== Sus scrofa Protein rogdi homolog (ROGDI) [A0A8W4FDE7] ==

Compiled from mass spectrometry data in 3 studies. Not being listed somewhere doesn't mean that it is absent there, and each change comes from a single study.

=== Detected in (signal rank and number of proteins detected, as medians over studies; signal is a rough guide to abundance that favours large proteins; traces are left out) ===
• cerebral cortex | no. 1700 of 4600 (1 study)
• caudate nucleus | no. 1800 of 5100 (1 study)
• pituitary gland | no. 3800 of 6400 (1 study)
• pancreatic ductal organoids | no. 5400 of 8300 (1 study)